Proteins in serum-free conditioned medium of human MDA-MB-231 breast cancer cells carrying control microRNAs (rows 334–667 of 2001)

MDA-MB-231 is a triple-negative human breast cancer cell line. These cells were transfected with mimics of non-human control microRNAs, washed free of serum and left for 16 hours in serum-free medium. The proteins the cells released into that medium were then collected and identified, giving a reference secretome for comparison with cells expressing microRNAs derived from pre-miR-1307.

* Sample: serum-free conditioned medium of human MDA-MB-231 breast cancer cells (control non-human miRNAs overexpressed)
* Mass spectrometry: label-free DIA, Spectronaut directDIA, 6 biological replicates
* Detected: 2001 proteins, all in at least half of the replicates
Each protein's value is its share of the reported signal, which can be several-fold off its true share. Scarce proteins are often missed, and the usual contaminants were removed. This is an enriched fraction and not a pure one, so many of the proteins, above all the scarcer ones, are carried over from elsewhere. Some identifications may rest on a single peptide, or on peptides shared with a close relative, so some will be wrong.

ACTR3 (Actin-related protein 3) [P61158]: 0.034%; RCN1 (Reticulocalbin-1) [Q15293]: 0.033%; FASN (Fatty acid synthase) [P49327]: 0.033%; ARPC5 (Actin-related protein 2/3 complex subunit 5) [O15511]: 0.033%; USP14 (Ubiquitin carboxyl-terminal hydrolase 14) [P54578]: 0.033%; MGAT2 (Alpha-1,6-mannosyl-glycoprotein 2-beta-N-acetylglucosaminyltransferase) [Q10469]: 0.033%; SLC39A10 (Zinc transporter ZIP10) [Q9ULF5]: 0.033%; GGCT (Gamma-glutamylcyclotransferase) [O75223]: 0.033%; G6PD (Glucose-6-phosphate 1-dehydrogenase) [P11413]: 0.033%; ISG15 (Ubiquitin-like protein ISG15) [P05161]: 0.033%; PSMA3 (Proteasome subunit alpha type-3) [P25788]: 0.033%; RAB11B (Ras-related protein Rab-11B) [Q15907]: 0.033%; CLSTN3 (Calsyntenin-3) [Q9BQT9]: 0.033%; CANT1 (Soluble calcium-activated nucleotidase 1) [Q8WVQ1]: 0.032%; RPLP0 (Large ribosomal subunit protein uL10) [P05388]: 0.032%; PLBD2 (Putative phospholipase B-like 2) [Q8NHP8]: 0.032%; CCN2 (CCN family member 2) [P29279]: 0.032%; TMSB4X (Thymosin beta-4) [P62328]: 0.031%; HSPA13 (Heat shock 70 kDa protein 13) [P48723]: 0.031%; PTK7 (Inactive tyrosine-protein kinase 7) [Q13308]: 0.031%; AHSA1 (Activator of 90 kDa heat shock protein ATPase homolog 1) [O95433]: 0.031%; GLRX3 (Glutaredoxin-3) [O76003]: 0.031%; EIF2S1 (Eukaryotic translation initiation factor 2 subunit 1) [P05198]: 0.031%.
SERPINB9 (Serpin B9) [P50453]: 0.031%; CPB2 (Carboxypeptidase B2) [Q96IY4]: 0.031%; PCMT1 (Protein-L-isoaspartate(D-aspartate) O-methyltransferase) [P22061]: 0.031%; FAM3C (Protein FAM3C) [Q92520]: 0.031%; PYGB (Glycogen phosphorylase, brain form) [P11216]: 0.03%; PLP2 (Proteolipid protein 2) [Q04941]: 0.03%; ARPC2 (Actin-related protein 2/3 complex subunit 2) [O15144]: 0.03%; SEMA7A (Semaphorin-7A) [O75326]: 0.03%; DDX1 (ATP-dependent RNA helicase DDX1) [Q92499]: 0.03%; PFN3 (Profilin-3) [P60673]: 0.03%; MATN2 (Matrilin-2) [O00339]: 0.03%; TRA2B (Transformer-2 protein homolog beta) [P62995]: 0.03%; SYNCRIP (Heterogeneous nuclear ribonucleoprotein Q) [O60506]: 0.03%; IMPA1 (Inositol monophosphatase 1) [P29218]: 0.03%; RPL29 (Large ribosomal subunit protein eL29) [P47914]: 0.03%; DTD1 (D-aminoacyl-tRNA deacylase 1) [Q8TEA8]: 0.03%; NAP1L4 (Nucleosome assembly protein 1-like 4) [Q99733]: 0.03%; MARCKS (Myristoylated alanine-rich C-kinase substrate) [P29966]: 0.029%; CBR1 (Carbonyl reductase [NADPH] 1) [P16152]: 0.029%; THBS4 (Thrombospondin-4) [P35443]: 0.029%; TRIM68 (E3 ubiquitin-protein ligase TRIM68) [Q6AZZ1]: 0.029%; CAST (Calpastatin) [F8W7E0]: 0.029%; SERPINB8 (Serpin B8) [P50452]: 0.029%.
IPO7 (Importin-7) [O95373]: 0.029%; AHNAK (Neuroblast differentiation-associated protein AHNAK) [Q09666]: 0.029%; HPRT1 (Hypoxanthine-guanine phosphoribosyltransferase) [P00492]: 0.028%; SND1 (Staphylococcal nuclease domain-containing protein 1) [Q7KZF4]: 0.028%; PPIL1 (Peptidyl-prolyl cis-trans isomerase-like 1) [Q9Y3C6]: 0.028%; IGF2R (Cation-independent mannose-6-phosphate receptor) [P11717]: 0.028%; PSMA5 (Proteasome subunit alpha type-5) [P28066]: 0.028%; HNRNPC (Heterogeneous nuclear ribonucleoproteins C1/C2) [P07910]: 0.028%; PXDN (Peroxidasin homolog) [Q92626]: 0.028%; ANP32B (Acidic leucine-rich nuclear phosphoprotein 32 family member B) [Q92688]: 0.028%; PGM3 (Phosphoacetylglucosamine mutase) [O95394]: 0.028%; CACYBP (Calcyclin-binding protein) [Q9HB71]: 0.028%; CDC37 (Hsp90 co-chaperone Cdc37) [Q16543]: 0.028%; MAMDC2 (MAM domain-containing protein 2) [Q7Z304]: 0.028%; PTPA (Serine/threonine-protein phosphatase 2A activator) [Q15257]: 0.027%; H2AZ1/H2AZ2 (Histone H2A.Z) [P0C0S5]: 0.027%; ULBP2 (UL16-binding protein 2) [Q9BZM5]: 0.027%; FAH (Fumarylacetoacetase) [P16930]: 0.027%; SRSF1 (Serine/arginine-rich splicing factor 1) [Q07955]: 0.027%; CCT4 (T-complex protein 1 subunit delta) [P50991]: 0.027%; HGFAC (Hepatocyte growth factor activator serine protease) [Q04756]: 0.027%; HYOU1 (Hypoxia up-regulated protein 1) [Q9Y4L1]: 0.027%; UGP2 (UTP--glucose-1-phosphate uridylyltransferase) [Q16851]: 0.027%.
RPSA (Small ribosomal subunit protein uS2) [P08865]: 0.027%; MAPRE1 (Microtubule-associated protein RP/EB family member 1) [Q15691]: 0.027%; SSB (Lupus La protein) [P05455]: 0.026%; HNRNPA1 (Heterogeneous nuclear ribonucleoprotein A1) [P09651]: 0.026%; PGK2 (Phosphoglycerate kinase 2) [P07205]: 0.026%; RPS12 (Small ribosomal subunit protein eS12) [P25398]: 0.026%; SLC3A2 (Amino acid transporter heavy chain SLC3A2) [P08195]: 0.026%; SSBP1 (Single-stranded DNA-binding protein, mitochondrial) [Q04837]: 0.026%; GBE1 (1,4-alpha-glucan-branching enzyme) [Q04446]: 0.026%; ARPC1B (Actin-related protein 2/3 complex subunit 1B) [O15143]: 0.026%; PFKP (ATP-dependent 6-phosphofructokinase, platelet type) [Q01813]: 0.026%; NARS1 (Asparagine--tRNA ligase, cytoplasmic) [O43776]: 0.026%; TGOLN2 (Trans-Golgi network integral membrane protein 2) [O43493]: 0.026%; PRDX4 (Peroxiredoxin-4) [Q13162]: 0.026%; CCT6A (T-complex protein 1 subunit zeta) [P40227]: 0.025%; ACAT2 (Acetyl-CoA acetyltransferase, cytosolic) [Q9BWD1]: 0.025%; TFG (Protein TFG) [Q92734]: 0.025%; PABPC1 (Polyadenylate-binding protein 1) [P11940]: 0.025%; NT5E (5'-nucleotidase) [P21589]: 0.025%; TADA2B (Transcriptional adapter 2-beta) [Q86TJ2]: 0.025%; CLIC4 (Chloride intracellular channel protein 4) [Q9Y696]: 0.025%; CSTB (Cystatin-B) [P04080]: 0.025%; DARS1 (Aspartate--tRNA ligase, cytoplasmic) [P14868]: 0.025%.
SPTBN1 (Spectrin beta chain, non-erythrocytic 1) [Q01082]: 0.025%; PROS1 (Vitamin K-dependent protein S) [P07225]: 0.025%; RSU1 (Ras suppressor protein 1) [Q15404]: 0.025%; SDF4 (45 kDa calcium-binding protein) [Q9BRK5]: 0.025%; BASP1 (Brain acid soluble protein 1) [P80723]: 0.025%; LTA4H (Leukotriene A-4 hydrolase) [P09960]: 0.024%; COLGALT1 (Procollagen galactosyltransferase 1) [Q8NBJ5]: 0.024%; LOX (Protein-lysine 6-oxidase) [P28300]: 0.024%; AK2 (Adenylate kinase 2, mitochondrial) [P54819]: 0.024%; H3-7 (Histone H3-7) [Q5TEC6]: 0.024%; TBCB (Tubulin-folding cofactor B) [Q99426]: 0.024%; EPDR1 (Mammalian ependymin-related protein 1) [Q9UM22]: 0.024%; RBMX (RNA-binding motif protein, X chromosome) [P38159]: 0.024%; PSMB5 (Proteasome subunit beta type-5) [P28074]: 0.024%; ACAT1 (Acetyl-CoA acetyltransferase, mitochondrial) [P24752]: 0.024%; RPL22 (Large ribosomal subunit protein eL22) [P35268]: 0.023%; DDAH2 (Putative hydrolase DDAH2) [O95865]: 0.023%; RAB2A (Ras-related protein Rab-2A) [P61019]: 0.023%; LAMB2 (Laminin subunit beta-2) [P55268]: 0.023%; VPS29 (Vacuolar protein sorting-associated protein 29) [Q9UBQ0]: 0.023%; DSTN (Destrin) [P60981]: 0.023%; VPS35 (Vacuolar protein sorting-associated protein 35) [Q96QK1]: 0.023%; B4GALT1 (Beta-1,4-galactosyltransferase 1) [P15291]: 0.023%.
GMFB (Glia maturation factor beta) [P60983]: 0.023%; ACO2 (Aconitate hydratase, mitochondrial) [Q99798]: 0.023%; IGFBP3 (Insulin-like growth factor-binding protein 3) [P17936]: 0.023%; RBM8A (RNA-binding protein 8A) [Q9Y5S9]: 0.023%; IGFBP2 (Insulin-like growth factor-binding protein 2) [P18065]: 0.023%; MYDGF (Myeloid-derived growth factor) [Q969H8]: 0.023%; LFNG (Beta-1,3-N-acetylglucosaminyltransferase lunatic fringe) [Q8NES3]: 0.023%; SRPX (Sushi repeat-containing protein SRPX) [P78539]: 0.023%; DENR (Density-regulated protein) [O43583]: 0.023%; TMPO (Lamina-associated polypeptide 2, isoform alpha) [P42166]: 0.023%; BTD (Biotinidase) [P43251]: 0.023%; ALS2CL (ALS2 C-terminal-like protein) [Q60I27]: 0.023%; MSLN (Mesothelin) [Q13421]: 0.023%; GALNT10 (Polypeptide N-acetylgalactosaminyltransferase 10) [Q86SR1]: 0.023%; CPE (Carboxypeptidase E) [P16870]: 0.023%; SBDS (Ribosome maturation protein SBDS) [Q9Y3A5]: 0.023%; F10 (Coagulation factor X) [P00742]: 0.023%; ACP1 (Low molecular weight phosphotyrosine protein phosphatase) [P24666]: 0.022%; PDAP1 (28 kDa heat- and acid-stable phosphoprotein) [Q13442]: 0.022%; CFL2 (Cofilin-2) [Q9Y281]: 0.022%; MAT2B (Methionine adenosyltransferase 2 subunit beta) [Q9NZL9]: 0.022%; TK2 (Thymidine kinase 2, mitochondrial) [O00142]: 0.022%; KNTC1 (Kinetochore-associated protein 1) [P50748]: 0.022%.
CTSV (Cathepsin L2) [O60911]: 0.022%; SERPINA2 (Alpha-1-antitrypsin-related protein) [P20848]: 0.022%, seen in 5 of 6; JPT2 (Jupiter microtubule associated homolog 2) [Q9H910]: 0.022%; SORT1 (Sortilin) [Q99523]: 0.022%; BMP1 (Bone morphogenetic protein 1) [P13497]: 0.022%; PPP2R5D (Serine/threonine-protein phosphatase 2A 56 kDa regulatory subunit delta isoform) [Q14738]: 0.022%; GART (Trifunctional purine biosynthetic protein adenosine-3) [P22102]: 0.022%; EIF4B (Eukaryotic translation initiation factor 4B) [P23588]: 0.022%; HSPB1 (Heat shock protein beta-1) [P04792]: 0.022%; GM2A (Ganglioside GM2 activator) [P17900]: 0.022%; LOXL4 (Lysyl oxidase homolog 4) [Q96JB6]: 0.022%; SERPINB6 (Serpin B6) [P35237]: 0.021%; LGALS3 (Galectin-3) [P17931]: 0.021%; PCNA (Proliferating cell nuclear antigen) [P12004]: 0.021%; PPA1 (Inorganic pyrophosphatase) [Q15181]: 0.021%; CARS1 (Cysteine--tRNA ligase, cytoplasmic) [P49589]: 0.021%; SORD (Sorbitol dehydrogenase) [Q00796]: 0.021%; EEF1D (Elongation factor 1-delta) [P29692]: 0.021%; NECTIN2 (Nectin-2) [Q92692]: 0.021%; PSMA2 (Proteasome subunit alpha type-2) [P25787]: 0.021%; CAPN2 (Calpain-2 catalytic subunit) [P17655]: 0.021%; LMAN2 (Vesicular integral-membrane protein VIP36) [Q12907]: 0.021%; PGLS (6-phosphogluconolactonase) [O95336]: 0.021%.
PDGFA (Platelet-derived growth factor subunit A) [P04085]: 0.021%; PTPRK (Receptor-type tyrosine-protein phosphatase kappa) [Q15262]: 0.021%; ANP32A (Acidic leucine-rich nuclear phosphoprotein 32 family member A) [P39687]: 0.021%; PPIF (Peptidyl-prolyl cis-trans isomerase F, mitochondrial) [P30405]: 0.021%; PSMB6 (Proteasome subunit beta type-6) [P28072]: 0.021%; PIN1 (Peptidyl-prolyl cis-trans isomerase NIMA-interacting 1) [Q13526]: 0.021%; ABCF1 (ATP-binding cassette sub-family F member 1) [Q8NE71]: 0.021%; P4HB (Protein disulfide-isomerase) [P07237]: 0.02%; PSMD5 (26S proteasome non-ATPase regulatory subunit 5) [Q16401]: 0.02%; CAPN1 (Calpain-1 catalytic subunit) [P07384]: 0.02%; FKBP3 (Peptidyl-prolyl cis-trans isomerase FKBP3) [Q00688]: 0.02%; RAD23B (UV excision repair protein RAD23 homolog B) [P54727]: 0.02%; CCT7 (T-complex protein 1 subunit eta) [Q99832]: 0.02%; HNRNPU (Heterogeneous nuclear ribonucleoprotein U) [Q00839]: 0.02%; EDIL3 (EGF-like repeat and discoidin I-like domain-containing protein 3) [O43854]: 0.02%; RPL27 (Large ribosomal subunit protein eL27) [P61353]: 0.02%; CMBL (Carboxymethylenebutenolidase homolog) [Q96DG6]: 0.02%; AOC3 (Amine oxidase [copper-containing] 3) [Q16853]: 0.02%; ARCN1 (Coatomer subunit delta) [P48444]: 0.02%; SNX12 (Sorting nexin-12) [Q9UMY4]: 0.02%; KRT7 (Keratin, type II cytoskeletal 7) [P08729]: 0.02%; HNRNPAB (Heterogeneous nuclear ribonucleoprotein A/B) [D6R9P3]: 0.02%; ADK (Adenosine kinase) [P55263]: 0.02%.
PRDX5 (Peroxiredoxin-5, mitochondrial) [P30044]: 0.02%; CAPNS1 (Calpain small subunit 1) [P04632]: 0.019%; RPL5 (Large ribosomal subunit protein uL18) [P46777]: 0.019%; RPS7 (Small ribosomal subunit protein eS7) [P62081]: 0.019%; CTBS (Di-N-acetylchitobiase) [Q01459]: 0.019%; COPA (Coatomer subunit alpha) [P53621]: 0.019%; DPYSL2 (Dihydropyrimidinase-related protein 2) [A0A1C7CYX9]: 0.019%; EFHD2 (EF-hand domain-containing protein D2) [Q96C19]: 0.019%; PPP3CA (Protein phosphatase 3 catalytic subunit alpha) [Q08209]: 0.019%; EIF5B (Eukaryotic translation initiation factor 5B) [O60841]: 0.019%; CCBE1 (Collagen and calcium-binding EGF domain-containing protein 1) [Q6UXH8]: 0.019%; VPS26A (Vacuolar protein sorting-associated protein 26A) [O75436]: 0.019%; KPNA2 (Importin subunit alpha-1) [P52292]: 0.019%; SOD3 (Extracellular superoxide dismutase [Cu-Zn]) [P08294]: 0.019%; APEH (Acylamino-acid-releasing enzyme) [P13798]: 0.019%; CLEC3B (Tetranectin) [P05452]: 0.019%; MANBA (Beta-mannosidase) [O00462]: 0.019%; APOE (Apolipoprotein E) [P02649]: 0.019%; NUDCD1 (NudC domain-containing protein 1) [Q96RS6]: 0.019%; H2AC21 (Histone H2A type 2-B) [Q8IUE6]: 0.019%; RPL7A (Large ribosomal subunit protein eL8) [P62424]: 0.019%; CTSH (Pro-cathepsin H) [P09668]: 0.019%; RPS8 (Small ribosomal subunit protein eS8) [P62241]: 0.018%.
ASNS (Asparagine synthetase [glutamine-hydrolyzing]) [P08243]: 0.018%; DSG2 (Desmoglein-2) [Q14126]: 0.018%; SNRPD2 (Small nuclear ribonucleoprotein Sm D2) [P62316]: 0.018%; PTMA (Prothymosin alpha) [P06454]: 0.018%; RANBP1 (Ran-specific GTPase-activating protein) [P43487]: 0.018%; CAP1 (Adenylyl cyclase-associated protein 1) [Q01518]: 0.018%; ENO3 (Beta-enolase) [P13929]: 0.018%; IPO5 (Importin-5) [O00410]: 0.018%; ERP44 (Endoplasmic reticulum resident protein 44) [Q9BS26]: 0.018%; LDLR (Low-density lipoprotein receptor) [P01130]: 0.018%; RPS3 (Small ribosomal subunit protein uS3) [P23396]: 0.018%; MAT2A (S-adenosylmethionine synthase isoform type-2) [P31153]: 0.018%; SOD2 (Superoxide dismutase [Mn], mitochondrial) [P04179]: 0.018%; NEDD8-MDP1 (NEDD8-MDP1 readthrough) [E9PL57]: 0.018%; GDI1 (Rab GDP dissociation inhibitor alpha) [P31150]: 0.018%; PLTP (Phospholipid transfer protein) [P55058]: 0.018%; SRSF2 (Serine/arginine-rich splicing factor 2) [Q01130]: 0.018%; SEPTIN10 (Septin-10) [Q9P0V9]: 0.018%; NAXE (NAD(P)H-hydrate epimerase) [Q8NCW5]: 0.017%; ERAP1 (Endoplasmic reticulum aminopeptidase 1) [Q9NZ08]: 0.017%; PLOD2 (Procollagen-lysine,2-oxoglutarate 5-dioxygenase 2) [O00469]: 0.017%; OLFML2A (Olfactomedin-like protein 2A) [Q68BL7]: 0.017%; JUP (Junction plakoglobin) [P14923]: 0.017%.
CHST3 (Carbohydrate sulfotransferase 3) [Q7LGC8]: 0.017%; MMP1 (Interstitial collagenase) [P03956]: 0.017%; C1R (Complement C1r subcomponent) [P00736]: 0.017%; TNPO1 (Transportin-1) [Q92973]: 0.017%; EDF1 (Endothelial differentiation-related factor 1) [O60869]: 0.017%; HADH (Hydroxyacyl-coenzyme A dehydrogenase, mitochondrial) [Q16836]: 0.017%; ETF1 (Eukaryotic peptide chain release factor subunit 1) [P62495]: 0.017%; KCTD11 (BTB/POZ domain-containing protein KCTD11) [Q693B1]: 0.017%; ADSS2 (Adenylosuccinate synthetase isozyme 2) [P30520]: 0.017%; MAPK1 (Mitogen-activated protein kinase 1) [P28482]: 0.017%; ST13 (Hsc70-interacting protein) [P50502]: 0.017%; EIF2S3 (Eukaryotic translation initiation factor 2 subunit 3) [P41091]: 0.017%; CCT2 (T-complex protein 1 subunit beta) [P78371]: 0.017%; LAP3 (Cytosol aminopeptidase) [P28838]: 0.017%; LSR (Lipolysis-stimulated lipoprotein receptor) [Q86X29]: 0.017%; PAFAH1B3 (Platelet-activating factor acetylhydrolase IB subunit alpha1) [Q15102]: 0.017%; TPM3 (Tropomyosin alpha-3 chain) [A0A087WWU8]: 0.017%; ARHGDIB (Rho GDP-dissociation inhibitor 2) [P52566]: 0.017%; RANGAP1 (Ran GTPase-activating protein 1) [P46060]: 0.017%; IL6ST (Interleukin-6 receptor subunit beta) [P40189]: 0.017%; GNB1 (Guanine nucleotide-binding protein G(I)/G(S)/G(T) subunit beta-1) [P62873]: 0.017%; HMGB3 (High mobility group protein B3) [O15347]: 0.016%; GRB2 (Growth factor receptor-bound protein 2) [P62993]: 0.016%.
RARS1 (Arginine--tRNA ligase, cytoplasmic) [P54136]: 0.016%; CHID1 (Chitinase domain-containing protein 1) [Q9BWS9]: 0.016%; YARS1 (Tyrosine--tRNA ligase, cytoplasmic) [P54577]: 0.016%; RPL19 (Large ribosomal subunit protein eL19) [P84098]: 0.016%; UFC1 (Ubiquitin-fold modifier-conjugating enzyme 1) [Q9Y3C8]: 0.016%; COPB1 (Coatomer subunit beta) [P53618]: 0.016%; SUMF2 (Inactive C-alpha-formylglycine-generating enzyme 2) [Q8NBJ7]: 0.016%; DNAJC9 (DnaJ homolog subfamily C member 9) [Q8WXX5]: 0.016%; CTSS (Cathepsin S) [P25774]: 0.016%; DSP (Desmoplakin) [P15924]: 0.016%; ESYT1 (Extended synaptotagmin-1) [Q9BSJ8]: 0.016%; MMP14 (Matrix metalloproteinase-14) [P50281]: 0.016%; IAH1 (Isoamyl acetate-hydrolyzing esterase 1 homolog) [Q2TAA2]: 0.016%; OAF (Out at first protein homolog) [Q86UD1]: 0.016%; ATIC (Bifunctional purine biosynthesis protein ATIC) [P31939]: 0.016%; PAICS (Bifunctional phosphoribosylaminoimidazole carboxylase/phosphoribosylaminoimidazole succinocarboxamide synthetase) [P22234]: 0.016%; ELAVL1 (ELAV-like protein 1) [Q15717]: 0.016%; BROX (BRO1 domain-containing protein BROX) [Q5VW32]: 0.016%; PSMD11 (26S proteasome non-ATPase regulatory subunit 11) [O00231]: 0.016%; DLD (Dihydrolipoyl dehydrogenase, mitochondrial) [P09622]: 0.016%; CTSA (Lysosomal protective protein) [P10619]: 0.015%; VNN2 (Pantetheine hydrolase VNN2) [O95498]: 0.015%; DYNC1H1 (Cytoplasmic dynein 1 heavy chain 1) [Q14204]: 0.015%.
TXNL1 (Thioredoxin-like protein 1) [O43396]: 0.015%; FEN1 (Flap endonuclease 1) [P39748]: 0.015%; TCP1 (T-complex protein 1 subunit alpha) [P17987]: 0.015%; CASP3 (Caspase-3) [P42574]: 0.015%; PCSK9 (Proprotein convertase subtilisin/kexin type 9) [Q8NBP7]: 0.015%; HSPH1 (Heat shock protein 105 kDa) [Q92598]: 0.015%; COL1A2 (Collagen alpha-2(I) chain) [P08123]: 0.015%; MAN2B2 (Epididymis-specific alpha-mannosidase) [Q9Y2E5]: 0.015%; TPP1 (Tripeptidyl-peptidase 1) [O14773]: 0.015%; MYOF (Myoferlin) [Q9NZM1]: 0.015%; SUMO1 (Small ubiquitin-related modifier 1) [P63165]: 0.015%; MCAM (Cell surface glycoprotein MUC18) [P43121]: 0.015%; COL5A3 (Collagen alpha-3(V) chain) [P25940]: 0.015%; CCT5 (T-complex protein 1 subunit epsilon) [P48643]: 0.015%; RNPEP (Aminopeptidase B) [Q9H4A4]: 0.015%; GNL1 (Guanine nucleotide-binding protein-like 1) [P36915]: 0.015%; PAFAH1B2 (Platelet-activating factor acetylhydrolase IB subunit alpha2) [P68402]: 0.015%; PPP2CA (Serine/threonine-protein phosphatase 2A catalytic subunit alpha isoform) [P67775]: 0.015%; GAA (Lysosomal alpha-glucosidase) [P10253]: 0.015%; CAND1 (Cullin-associated NEDD8-dissociated protein 1) [Q86VP6]: 0.015%; PSMB2 (Proteasome subunit beta type-2) [P49721]: 0.015%; HSPD1 (60 kDa heat shock protein, mitochondrial) [P10809]: 0.015%; STC1 (Stanniocalcin-1) [P52823]: 0.015%.
GSR (Glutathione reductase, mitochondrial) [P00390]: 0.015%; NUTF2 (Nuclear transport factor 2) [P61970]: 0.015%; ACO1 (Cytoplasmic aconitate hydratase) [P21399]: 0.015%; JPT1 (Jupiter microtubule associated homolog 1) [Q9UK76]: 0.015%; EEF1B2 (Elongation factor 1-beta) [P24534]: 0.015%; COL7A1 (Collagen alpha-1(VII) chain) [Q02388]: 0.015%; CKAP5 (Cytoskeleton-associated protein 5) [Q14008]: 0.014%; EIF3J (Eukaryotic translation initiation factor 3 subunit J) [O75822]: 0.014%; XRCC6 (X-ray repair cross-complementing protein 6) [P12956]: 0.014%; CTSL (Procathepsin L) [P07711]: 0.014%; KISS1 (Metastasis-suppressor KiSS-1) [Q15726]: 0.014%; PITPNB (Phosphatidylinositol transfer protein beta isoform) [P48739]: 0.014%; EIF3L (Eukaryotic translation initiation factor 3 subunit L) [Q9Y262]: 0.014%; QNG1 (Queuosine 5'-phosphate N-glycosylase/hydrolase) [Q5T6V5]: 0.014%; GCNT2 (N-acetyllactosaminide beta-1,6-N-acetylglucosaminyl-transferase) [Q8N0V5]: 0.014%; PPP1CA (Serine/threonine-protein phosphatase PP1-alpha catalytic subunit) [P62136]: 0.014%; ESD (S-formylglutathione hydrolase) [P10768]: 0.014%; BZW1 (eIF5-mimic protein 2) [Q7L1Q6]: 0.014%; TIPRL (TIP41-like protein) [O75663]: 0.014%; EIF3C (Eukaryotic translation initiation factor 3 subunit C) [Q99613]: 0.014%; ADSL (Adenylosuccinate lyase) [P30566]: 0.014%; XPO1 (Exportin-1) [O14980]: 0.014%; SSRP1 (FACT complex subunit SSRP1) [Q08945]: 0.014%.
PCNP (PEST proteolytic signal-containing nuclear protein) [Q8WW12]: 0.014%; GSTM3 (Glutathione S-transferase Mu 3) [P21266]: 0.014%; GCNT1 (Beta-1,3-galactosyl-O-glycosyl-glycoprotein beta-1,6-N-acetylglucosaminyltransferase) [Q02742]: 0.014%; ACTR1B/ACTR1A (Beta-centractin) [P42025]: 0.014%; FUS (RNA-binding protein FUS) [P35637]: 0.014%; QDPR (Dihydropteridine reductase) [P09417]: 0.014%; EIF3A (Eukaryotic translation initiation factor 3 subunit A) [Q14152]: 0.014%; PSMD13 (26S proteasome non-ATPase regulatory subunit 13) [Q9UNM6]: 0.014%; DHX15 (ATP-dependent RNA helicase DHX15) [O43143]: 0.014%; CMPK1 (UMP-CMP kinase) [P30085]: 0.014%; SEPTIN9 (Septin-9) [Q9UHD8]: 0.014%; DPP7 (Dipeptidyl peptidase 2) [Q9UHL4]: 0.014%.